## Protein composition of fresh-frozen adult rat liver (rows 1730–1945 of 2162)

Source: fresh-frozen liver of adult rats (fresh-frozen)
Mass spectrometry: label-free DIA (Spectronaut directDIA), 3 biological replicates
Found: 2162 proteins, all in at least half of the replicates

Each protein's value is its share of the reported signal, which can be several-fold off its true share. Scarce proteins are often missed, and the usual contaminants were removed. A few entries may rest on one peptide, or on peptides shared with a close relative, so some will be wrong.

CD166 antigen (Alcam); 63 ppm
COP9 signalosome subunit 7A (Cops7a); 63 ppm
ER membrane protein complex subunit 8 (Emc8); 63 ppm, detected in 2 of 3
Guanylate kinase (Guk1); 63 ppm
EMAP like 2 (Eml2); 63 ppm
Ketimine reductase mu-crystallin (Crym); 63 ppm, detected in 2 of 3
Ubiquitin-like-conjugating enzyme ATG3 (Atg3); 63 ppm
Mimecan (Ogn); 62 ppm, detected in 2 of 3
Pin1; 62 ppm
Ptrh2; 62 ppm
ATP-dependent Clp protease proteolytic subunit (Clpp); 62 ppm, detected in 2 of 3
eIF5-mimic protein 2 (Bzw1); 62 ppm, detected in 2 of 3
ERO1-like protein alpha (Ero1a); 62 ppm
DAZ-associated protein 1 (Dazap1); 62 ppm, detected in 2 of 3
Proteasome assembly chaperone 1 (Psmg1); 62 ppm
5'-nucleotidase (Nt5e); 62 ppm
RNA binding motif protein 25-like 1 (Rbm25l1); 61 ppm
Mitochondrial import receptor subunit TOM22 homolog (Tomm22); 61 ppm
sn-1-specific diacylglycerol lipase ABHD11 (Abhd11); 61 ppm, detected in 2 of 3
small monomeric GTPase (Rab5b); 61 ppm
5-phosphohydroxy-L-lysine phospho-lyase (Phykpl); 61 ppm
Ras suppressor protein 1 (Rsu1); 61 ppm, detected in 2 of 3
Ubiquitin carboxyl-terminal hydrolase (Usp14); 61 ppm, detected in 2 of 3
Secernin 3 (Scrn3); 61 ppm
V-type proton ATPase subunit H (Atp6v1h); 61 ppm
Cullin 2 (Cul2); 60 ppm
U5 small nuclear ribonucleoprotein 200 kDa helicase (Snrnp200); 60 ppm
Eukaryotic translation initiation factor 3 subunit L (Eif3l); 60 ppm, detected in 2 of 3
Protein MEMO1 (Memo1); 60 ppm
Eukaryotic translation initiation factor 1A (Eif1a); 60 ppm
Caspase-6 (Casp6); 60 ppm
BUB3 mitotic checkpoint protein (Bub3); 60 ppm, detected in 2 of 3
Similar to human chromosome 19 open reading frame 12 (C1h19orf12); 60 ppm, detected in 2 of 3
cAMP-dependent protein kinase type II-beta regulatory subunit (Prkar2b); 60 ppm, detected in 2 of 3
Transferrin receptor protein 2 (Tfr2); 60 ppm
COP9 signalosome complex subunit 2 (Cops2); 59 ppm
Sialate O-acetylesterase (Siae); 59 ppm
Glutamine--fructose-6-phosphate aminotransferase [isomerizing] 1 (Gfpt1); 59 ppm
L-2-hydroxyglutarate dehydrogenase, mitochondrial (L2hgdh); 59 ppm
Dehydrogenase/reductase 1 (Dhrs1); 59 ppm
Interleukin enhancer-binding factor 3 (Ilf3); 59 ppm
Serine racemase (Srr); 59 ppm
Proton-coupled zinc antiporter SLC30A1 (Slc30a1); 59 ppm, detected in 2 of 3
Galectin-9 (Lgals9); 59 ppm, detected in 2 of 3
Serine/arginine-rich splicing factor 5 (Srsf5); 59 ppm, detected in 2 of 3
COP9 signalosome complex subunit 6 (Cops6); 59 ppm
NADH dehydrogenase [ubiquinone] 1 beta subcomplex subunit 7 (Ndufb7); 59 ppm, detected in 2 of 3
IQ motif containing GTPase activating protein 1 (Iqgap1); 58 ppm
Protein transport protein Sec16B (Sec16b); 58 ppm
Succinate dehydrogenase cytochrome b560 subunit, mitochondrial (Sdhc); 58 ppm, detected in 2 of 3
Queuosine 5'-phosphate N-glycosylase/hydrolase (Qng1); 58 ppm
Acyl-CoA-binding domain-containing protein 5 (Acbd5); 58 ppm
Myosin light chain 9 (Myl9); 58 ppm
Vesicle-fusing ATPase (Nsf); 58 ppm
Na(+)/H(+) exchange regulatory cofactor NHE-RF2 (Nherf2); 58 ppm, detected in 2 of 3
Elongation factor Ts, mitochondrial (Tsfm); 57 ppm
Copine 3 (Cpne3); 57 ppm, detected in 2 of 3
Heterogeneous nuclear ribonucleoprotein Q (Hnrnpr); 57 ppm
Tyrosine-protein phosphatase non-receptor type 11 (Ptpn11); 57 ppm
Immunity-related GTPase family M protein (Irgm); 57 ppm, detected in 2 of 3
Reticulon-3 (Rtn3); 57 ppm, detected in 2 of 3
Metabolism of cobalamin associated A (Mmaa); 57 ppm, detected in 2 of 3
Fatty acid CoA ligase Acsl3 (Acsl3); 57 ppm, detected in 2 of 3
Actin related protein 10 (Actr10); 56 ppm, detected in 2 of 3
Integrin alpha-1 (Itga1); 56 ppm, detected in 2 of 3
Malignant T-cell-amplified sequence 1 (Mcts1); 56 ppm
Leucine rich repeat containing 47 (Lrrc47); 56 ppm, detected in 2 of 3
SEC63 homolog, protein translocation regulator (Sec63); 56 ppm
Eukaryotic translation initiation factor 4 gamma 2 (Eif4g2); 56 ppm
High mobility group box 3 like 1 (Hmgb3); 56 ppm, detected in 2 of 3
Torsin-1A-interacting protein 1 (Tor1aip1); 56 ppm
Eef1e1; 56 ppm, detected in 2 of 3
Bone marrow stromal antigen 2 (Bst2); 56 ppm, detected in 2 of 3
Actin-related protein 2/3 complex subunit 5-like protein (Arpc5l); 56 ppm, detected in 2 of 3
Gamma-soluble NSF attachment protein (Napg); 55 ppm, detected in 2 of 3
Kinesin-1 heavy chain (Kif5b); 55 ppm
Eukaryotic translation initiation factor 3 subunit M (Eif3m); 55 ppm
COP9 signalosome complex subunit 5 (Cops5); 55 ppm
Selenocysteine-specific elongation factor (Eefsec); 55 ppm
Coatomer subunit gamma (Copg2); 55 ppm
Methionine aminopeptidase (Metap1); 55 ppm, detected in 2 of 3
Glutathione S-transferase LANCL1 (Lancl1); 55 ppm, detected in 2 of 3
Protein transport protein SEC23 (Sec23b); 55 ppm
Heterogeneous nuclear ribonucleoprotein L-like (Hnrnpll); 55 ppm
Carbonic anhydrase 5A, mitochondrial (Ca5a); 55 ppm
Cingulin-like 1 (Cgnl1); 55 ppm
Acid ceramidase (Asah1); 55 ppm, detected in 2 of 3
Phosphoglycerate mutase (Bpgm); 55 ppm, detected in 2 of 3
Copper chaperone for superoxide dismutase (Ccs); 55 ppm, detected in 2 of 3
Signal recognition particle subunit SRP68 (Srp68); 55 ppm
Trimethyllysine dioxygenase, mitochondrial (Tmlhe); 55 ppm
Heat shock factor-binding protein 1 (Hsbp1); 55 ppm, detected in 2 of 3
Dynactin subunit 1 (Dctn1); 54 ppm
Succinyl-CoA:glutarate CoA-transferase (Sugct); 54 ppm, detected in 2 of 3
Phosphoglucomutase 2 (Pgm2); 54 ppm, detected in 2 of 3
Malonyl-CoA-acyl carrier protein transacylase (Mcat); 54 ppm
Toll-interacting protein (Tollip); 54 ppm
Aldehyde dehydrogenase family 16 member A1 (Aldh16a1); 54 ppm
AP-2 complex subunit alpha (Ap2a1); 54 ppm
Transferrin receptor protein 1 (Tfrc); 54 ppm
StAR-related lipid transfer protein 5 (Stard5); 54 ppm
acetyl-CoA carboxylase (Acacb); 53 ppm, detected in 2 of 3
DDRGK domain-containing protein 1 (Ddrgk1); 53 ppm
Adenosine 5'-monophosphoramidase HINT3 (Hint3); 53 ppm
Oxidation resistance protein 1 (Oxr1); 53 ppm
NAD-dependent protein deacetylase (Sirt2); 53 ppm
Gasdermin D (Gsdmd); 53 ppm
Haloacid dehalogenase-like hydrolase domain-containing protein 2 (Hdhd2); 53 ppm
Splicing factor 3B subunit 1 (Sf3b1); 53 ppm
Protein S100-A10 (S100a10); 53 ppm, detected in 2 of 3
Serine/threonine-protein kinase PAK 2 (Pak2); 53 ppm
Very long chain fatty acid elongase 5 (Elovl5); 52 ppm
Importin 4 (Ipo4); 52 ppm, detected in 2 of 3
Ectonucleotide pyrophosphatase/phosphodiesterase family member 1 (Enpp1); 52 ppm
Epidermal growth factor receptor pathway substrate 15 (Eps15); 52 ppm, detected in 2 of 3
Importin subunit alpha (Kpna6); 52 ppm, detected in 2 of 3
Thiamin pyrophosphokinase 1 (Tpk1); 52 ppm
Methionine-R-sulfoxide reductase B2, mitochondrial (Msrb2); 52 ppm, detected in 2 of 3
MICOS complex subunit Mic25 (Chchd6); 52 ppm, detected in 2 of 3
Ethylmalonyl-CoA decarboxylase (Echdc1); 51 ppm
Poly(U)-binding-splicing factor PUF60 (Puf60); 51 ppm
Cell division cycle 5-like protein (Cdc5l); 51 ppm
Ras-related protein Rab-8A (Rab8a); 51 ppm
Fas associated factor family member 2 (Faf2); 51 ppm, detected in 2 of 3
DNA repair nuclease/redox regulator APEX1 (Apex1); 51 ppm, detected in 2 of 3
Thymosin beta-10 (Tmsb10); 51 ppm, detected in 2 of 3
Vesicle-associated membrane protein 3 (Vamp3); 51 ppm, detected in 2 of 3
Signal recognition particle 14 kDa protein (Srp14); 51 ppm
Tensin 1 (Tns1); 51 ppm, detected in 2 of 3
Phosphoribosylformylglycinamidine synthase (Pfas); 51 ppm, detected in 2 of 3
Abracl; 50 ppm, detected in 2 of 3
Plexin-B2 (Plxnb2); 50 ppm, detected in 2 of 3
Serpin family B member 9 (Serpinb9); 50 ppm, detected in 2 of 3
Terpene cyclase/mutase family member (Lss); 50 ppm, detected in 2 of 3
Serine/threonine-protein phosphatase PGAM5, mitochondrial (Pgam5); 50 ppm
Galectin-1 (Lgals1); 50 ppm
Synaptosomal-associated protein 23 (Snap23); 50 ppm
SS nuclear autoantigen 1 (Ssna1); 50 ppm
Presequence protease, mitochondrial (Pitrm1); 50 ppm, detected in 2 of 3
Mitochondrial potassium channel (Ccdc51); 50 ppm, detected in 2 of 3
Phospholipase A-2-activating protein (Plaa); 50 ppm
Sorting nexin (Snx6); 50 ppm, detected in 2 of 3
Splicing factor 3A subunit 1 (Sf3a1); 50 ppm
Vacuolar protein sorting-associated protein 26A (Vps26a); 50 ppm, detected in 2 of 3
Yes1; 50 ppm
Acyl-CoA synthetase family member 3 (Acsf3); 50 ppm
Cadherin-1 (Cdh1); 50 ppm, detected in 2 of 3
Nuclear protein localization protein 4 homolog (Nploc4); 50 ppm, detected in 2 of 3
Serine/arginine repetitive matrix 2 (Srrm2); 50 ppm
Ubiquitin carboxyl-terminal hydrolase 47 (Usp47); 50 ppm
Endoplasmic reticulum oxidoreductase 1 beta (Ero1b); 49 ppm, detected in 2 of 3
PEST proteolytic signal-containing nuclear protein (Pcnp); 49 ppm
Syntaxin-12 (Stx12); 49 ppm
DDB1- and CUL4-associated factor 8 (Dcaf8); 49 ppm
Unconventional myosin-XVIIIa (Myo18a); 49 ppm, detected in 2 of 3
UPF0598 protein C8orf82 homolog (Q642A4); 49 ppm, detected in 2 of 3
La ribonucleoprotein 1, translational regulator (Larp1); 49 ppm
Regulation of nuclear pre-mRNA domain-containing protein (Rprd1b); 49 ppm
Dipeptidase 1 (Dpep1); 49 ppm
Thioredoxin-related transmembrane protein 1 (Tmx1); 49 ppm, detected in 2 of 3
Myb-binding protein 1A (Mybbp1a); 49 ppm
3-oxoacyl-[acyl-carrier-protein] synthase, mitochondrial (Oxsm); 49 ppm
AP-3 complex subunit beta (Ap3b1); 48 ppm
3-ketodihydrosphingosine reductase (Kdsr); 48 ppm, detected in 2 of 3
Zyxin (Zyx); 48 ppm
Trifunctional purine biosynthetic protein adenosine-3 (Gart); 48 ppm, detected in 2 of 3
Mast cell protease 8 (Mcpt8); 48 ppm
Guanylate binding protein 7 (Gbp7); 48 ppm
S-methyl-5'-thioadenosine phosphorylase (Mtap); 48 ppm
Glutamine amidotransferase-like class 1 domain-containing protein 1 (Gatd1); 48 ppm
N(alpha)-acetyltransferase 15, NatA auxiliary subunit (Naa15); 47 ppm
Psme3; 47 ppm, detected in 2 of 3
LIM and senescent cell antigen-like-containing domain protein (Lims1); 47 ppm, detected in 2 of 3
Signal recognition particle 19 kDa protein (Srp19); 47 ppm, detected in 2 of 3
Complement factor B (Cfb); 47 ppm, detected in 2 of 3
Prothymosin alpha (Ptma); 47 ppm
Selenoo; 47 ppm
Inositol-3-phosphate synthase 1 (Isyna1); 47 ppm, detected in 2 of 3
Dihydropyrimidinase-related protein 1 (Crmp1); 47 ppm, detected in 2 of 3
Translation initiation factor eIF2B subunit beta (Eif2b2); 47 ppm, detected in 2 of 3
Complement C4 (C4); 46 ppm
Disabled homolog 2 (Dab2); 46 ppm
Cordon-bleu WH2 repeat protein-like 1 (Cobll1); 46 ppm
Ethanolamine-phosphate phospho-lyase (Etnppl); 46 ppm, detected in 2 of 3
Testis expressed 264 (Tex264); 46 ppm
Perilipin (Plin2); 46 ppm
Inpp1; 46 ppm
Peroxisomal biogenesis factor 19 (Pex19); 46 ppm, detected in 2 of 3
Ataxin 2-like (Atxn2l); 46 ppm
Prefoldin subunit 5 (Pfdn5); 46 ppm, detected in 2 of 3
Mitochondrial import receptor subunit TOM40 homolog (Tomm40); 46 ppm, detected in 2 of 3
Cytoplasmic FMR1-interacting protein (Cyfip2); 46 ppm
COMM domain-containing protein 3 (Commd3); 46 ppm
Cell cycle and apoptosis regulator 2 (Ccar2); 45 ppm
Ankycorbin (Rai14); 45 ppm, detected in 2 of 3
Outer mitochondrial transmembrane helix translocase (Atad1); 45 ppm, detected in 2 of 3
Bag3; 45 ppm
H/ACA ribonucleoprotein complex subunit DKC1 (Dkc1); 45 ppm
Tropomodulin 3 (Tmod3); 45 ppm, detected in 2 of 3
TSC22 domain family protein 1 (Tsc22d1); 45 ppm, detected in 2 of 3
Vesicle trafficking 1 (Vta1); 45 ppm, detected in 2 of 3
Importin subunit alpha (Kpna2); 45 ppm
Synapse-associated protein 1 (Syap1); 45 ppm
Phosphatidate cytidylyltransferase 2 (Cds2); 45 ppm
6-phosphofructo-2-kinase/fructose-2,6-bisphosphatase 2 (Pfkfb2); 44 ppm, detected in 2 of 3
Stathmin (Stmn1); 43 ppm, detected in 2 of 3
ADP-ribosylation factor-like protein 3 (Arl3); 43 ppm, detected in 2 of 3
Protein SGT1 homolog (Sugt1); 43 ppm, detected in 2 of 3
FERM domain containing kindlin 2 (Fermt2); 43 ppm, detected in 2 of 3
Ubiquitin-conjugating enzyme E2 variant 2 (Ube2v2); 43 ppm, detected in 2 of 3
Chloride intracellular channel protein 1 (Clic1); 43 ppm, detected in 2 of 3
Ubiquitin-conjugating enzyme E2 H (Ube2h); 43 ppm, detected in 2 of 3
Importin 7 (Ipo7); 43 ppm
Dehydrogenase/reductase 7 (Dhrs7); 43 ppm, detected in 2 of 3
ubiquitinyl hydrolase 1 (Usp9x); 42 ppm
Cysteine and histidine-rich domain-containing protein 1 (Chordc1); 42 ppm